**STC1 (Stanniocalcin-1), Homo sapiens**

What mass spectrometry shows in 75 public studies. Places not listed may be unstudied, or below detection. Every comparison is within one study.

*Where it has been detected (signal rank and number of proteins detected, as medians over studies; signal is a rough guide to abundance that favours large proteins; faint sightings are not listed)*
- uterine fluid [no. 580 of 2400 (1 study)]
- 3D intestinal model [no. 390 of 1100 (1 study)]
- 3D intestinal model (Homo sapiens with Entamoeba histolytica) [no. 440 of 1200 (1 study)]
- amniotic fluid [no. 730 of 1700 (2 studies, 700 to 760)]
- paraganglioma [no. 1100 of 3500 (1 study)]
- cerebrospinal fluid [no. 620 of 900 (1 study)]
- DKFZ-BT66 cells [no. 1600 of 5700 (1 study)]
- bronchoalveolar lavage fluid [no. 1100 of 2000 (1 study)]
- urine [no. 1300 of 2300 (4 studies, 1200 to 1500)]
- cardiac endothelial cells [no. 2800 of 8400 (1 study)]
- RKO cells [no. 2800 of 7300 (2 studies, 2400 to 3100)]
- DKFZ-BT40 cells [no. 2500 of 5600 (1 study)]
- HT-1080 cells [no. 3000 of 6600 (4 studies, 2400 to 4000)]
- blood outgrowth endothelial cells [no. 3900 of 8300 (1 study)]
- aortic endothelial cells [no. 4000 of 8600 (1 study)]
- thoracic aorta [no. 3600 of 6800 (1 study)]
- placenta barrier model [no. 3700 of 7000 (1 study)]
- lung endothelial cells [no. 4000 of 8500 (1 study)]
- liver endothelial cells [no. 4000 of 8400 (1 study)]
- stem cell-derived islets [no. 3100 of 4700 (1 study)]
- kidney endothelial cells [no. 4200 of 8500 (1 study)]
- HUVEC [no. 4300 of 8500 (1 study)]
- dermal fibroblasts [no. 3600 of 5800 (2 studies, 3300 to 3900)]
- iPSC-derived midbrain progenitor cells [no. 3900 of 6700 (1 study)]
- Ewing sarcoma cells [no. 4300 of 7300 (1 study)]
- brain endothelial cells [no. 5000 of 8500 (1 study)]
- KYSE-270 cells [no. 5200 of 8300 (1 study)]
- LM2 cells [no. 5200 of 7400 (1 study)]
- COR-L24 cells [no. 5800 of 8500 (1 study)]
- induced pluripotent stem cells [no. 6200 of 9600 (2 studies, 5900 to 6600)]

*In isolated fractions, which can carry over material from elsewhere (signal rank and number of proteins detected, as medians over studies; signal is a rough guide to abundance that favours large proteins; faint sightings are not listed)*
- HS-5 cells, culture medium [no. 41 of 1900 (1 study)]
- fibroblasts, culture medium [no. 32 of 400 (1 study)]
- hTERT-RPE1 cells, culture medium [no. 49 of 540 (1 study)]
- NB-19 cells, culture medium [no. 100 of 750 (1 study)]
- Man-13 embryonic stem cells, culture medium [no. 240 of 2300 (1 study)]
- WI-26 fibroblasts, culture medium [no. 260 of 2000 (1 study)]
- cardiac progenitor cells, extracellular vesicles [no. 180 of 880 (1 study)]
- MDA-MB-468 cells, culture medium [no. 340 of 2400 (1 study)]
- adipose-derived stem cells, culture medium [no. 180 of 700 (1 study)]
- Kelly cells, culture medium [no. 200 of 690 (1 study)]
- PANC-1 cells, culture medium [no. 370 of 2000 (2 studies, 310 to 420)]
- mesenchymal stem cells, culture medium [no. 250 of 950 (1 study)]
- induced pluripotent stem cells, culture medium [no. 350 of 1600 (1 study)]
- pancreatic stellate cells, culture medium [no. 290 of 1100 (1 study)]
- breast cancer cell lines, culture medium [no. 400 of 1500 (1 study)]
- adipose-derived mesenchymal stromal cells, culture medium [no. 680 of 3700 (2 studies, 42 to 1300)]
- HBEC34-KT cells, culture medium [no. 900 of 5000 (1 study)]
- mesenchymal stromal cells, extracellular vesicles [no. 620 of 2200 (1 study)]
- MDA-MB-231 cells, culture medium [no. 700 of 2700 (3 studies, 130 to 730)]
- ASC52telo cells, extracellular vesicles [no. 900 of 3700 (1 study)]
- engineered vascular tissue, soluble extract [no. 1900 of 8100 (1 study)]

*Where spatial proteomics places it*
- nucleus (UniProt gives secreted) [NCI-H727 cells]

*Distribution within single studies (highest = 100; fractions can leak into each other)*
- BT-549 cells 100, MCF7 cells 14, HCC1937 cells 13, HCC70 cells 13, down to SK-BR-3 cells 11
- CAL-51 cells 100, MCF7 cells 69, SUM149PT cells 42, HCC38 cells 39, down to HCC1419 cells 26
- lung cancer cell lines culture medium 100, cancer-associated fibroblasts culture medium 84, colorectal cancer cell lines culture medium 39, pancreatic cancer cell lines culture medium 31
- fractions of MDA-MB-231 cells: small extracellular vesicles 100, large extracellular vesicles 97, motile vesicles 94, blebbisomes 31

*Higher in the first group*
- term vs second trimester gestation — extracellular vesicles isolated from human amniotic fluid — 6.7× (n=6)
- L37AY40A mutant anastellin (30 µM, 24 h) vs untreated — conditioned basal media from primary human coronary artery smooth muscle cells — 2.3× (n=3)
- 10 uM niclosamide vs DMSO — human foreskin fibroblasts (HFF) — quantified only in Niclosamide 10 (n=3, technical repeats)
- AAV5 triple transfection (72 h) vs mock transfection — human FreeStyle 293-F (HEK293) suspension cells — 3.2× (n=3)
- MG132 (from 2 h after infection) vs no MG132, in vaccinia virus infection at 12 h — human HFFF-TERT fibroblasts — 2.1× (n=3)
- miR-940 overexpression vs control pre-miR transfection — human HT-1080 fibrosarcoma cells — 2.5× (n=4)
- elesclomol with CuCl2 vs vehicle (DMSO) — human HT-1080 fibrosarcoma cells — 1.7× (n=3)
- RSL3 vs vehicle (DMSO) — human HT-1080 fibrosarcoma cells — 1.7× (n=3)
- ADAM15 siRNA knockdown vs non-targeting control siRNA — serum-free conditioned medium of human HTB94 chondrosarcoma cells — 2× (n=3)
- 6 h (S phase) vs 0 h after release from palbociclib arrest — human hTERT-RPE-1 cells synchronised with palbociclib — 1.5× (n=2)
- 10 h (G2) vs 0 h after release from palbociclib arrest — human hTERT-RPE-1 cells synchronised with palbociclib — 1.6× (n=2)
- 15 h (M/early G1) vs 0 h after release from palbociclib arrest — human hTERT-RPE-1 cells synchronised with palbociclib — 1.6× (n=2)
- hydrogen peroxide (2 h, lysed 24 h later) vs untreated — proliferative early-passage human IMR90 lung fibroblasts — 4.7× (n=3)
- replicative senescence vs proliferative, both treated with 8 uM Bortezomib for 4 h — human IMR90 lung fibroblasts — 1.6× (n=4)
- 8 uM Bortezomib (4 h) vs untreated, proliferative cells — human IMR90 lung fibroblasts — 1.7× (n=4)
- 8 uM Bortezomib (4 h) vs untreated, senescent cells — human IMR90 lung fibroblasts — 2.1× (n=4)
- iPSC 201B7 vs parental dermal fibroblasts — human induced pluripotent stem cells 201B7 vs human dermal fibroblasts HDF1388 in culture — 2× (n=3)
- day 4 of differentiation vs day 0 iPSCs — human Ff-I01 iPSCs differentiated into hepatocyte-like cells in 2D culture — 11× (n=2)
- day 7 of differentiation vs day 0 iPSCs — human Ff-I01 iPSCs differentiated into hepatocyte-like cells in 2D culture — 5.2× (n=3)
- day 9 of differentiation vs day 0 iPSCs — human Ff-I01 iPSCs differentiated into hepatocyte-like cells in 2D culture — 3.2× (n=3)
- day 21 of differentiation vs day 0 iPSCs — human Ff-I01 iPSCs differentiated into hepatocyte-like cells in 2D culture — 2.2× (n=3)
- imatinib-resistant ImR vs parental K562, both drug-free — human K562 chronic myeloid leukemia cells and their imatinib-resistant derivative ImR — 3.6× (n=4)
- TGF-β1 (72 h) vs untreated — culture medium of human kidney PDGFRβ+ mesenchymal cells — 1.8× (n=3)
- large cell carcinoma vs adenocarcinoma — early-stage non-small cell lung cancer tumours — 1.4× (n=22)
- TGF-β1 vs untreated — human LX-2 hepatic stellate cell line lysates — 2.1× (n=6)
- CD44 siRNA knockdown vs control — human MDA-MB-231 breast cancer cells — 1.5× (n=3)
- WEHI-092 (10 µM, 24 h) vs DMSO — human MDA-MB-231 breast cancer cells — 2× (n=5)
- WEHI-092 (24 h) vs DMSO — human MDA-MB-231 breast cancer cells — 2× (n=5)
- MMP15 siRNA vs control siRNA — conditioned medium of human MIA PaCa-2 cells — 1.8× (n=3)
- PDGFB vs DMSO — conditioned medium of human pancreatic stellate cells — 3.2× (n=3)
- late-stage vs early-stage model — bioprinted 3D vascularized placenta barrier tissue models made from primary human trophoblasts and stroma cells — 2.8× (n=3)
- IL-1β priming vs unprimed — conditioned medium of placenta-derived mesenchymal stromal cells from human donors — 3.5× (n=3)

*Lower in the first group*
- cortical organoids (IDMA medium) vs undifferentiated iPSCs — 10-week cortical organoids differentiated from human induced pluripotent stem cells vs human induced pluripotent stem cells (UCLiOO017-A-1 line) — quantified only in iPSC (n=3)
- STM METTL3 inhibitor vs DMSO — secreted proteins in conditioned medium of cultured human cells — 2.4× (n=4)
- NCGC-6782 (1 µM, 24 h) vs DMSO — human HT-1080 cells — 2.2× (n=4)
- DMAG-17 (3 days) vs untreated — proliferative early-passage human IMR90 lung fibroblasts — quantified only in untreated (n=3)
- SHP099 vs DMSO — conditioned medium of human pancreatic stellate cells — 2.4× (n=3)
- crenolanib vs PDGFB — conditioned medium of human pancreatic stellate cells — 13× (n=3)
- 12 h after enzymatic dissociation vs undissociated monolayer — human induced pluripotent stem cell-derived retinal pigment epithelium monolayers — 2.1× (n=3)
- 48 h after enzymatic dissociation vs undissociated monolayer — human induced pluripotent stem cell-derived retinal pigment epithelium monolayers — 2× (n=3)
- temozolomide for 3 days vs untreated — human U251 glioblastoma cells under continuous temozolomide treatment — 3.1× (n=5)
- temozolomide for 21 days vs untreated — human U251 glioblastoma cells under continuous temozolomide treatment — 1.7× (n=5)

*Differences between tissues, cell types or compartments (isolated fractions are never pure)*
- CAF secretome vs colorectal cancer cell secretome — Homo sapiens culture medium — 1.9× higher (n=9)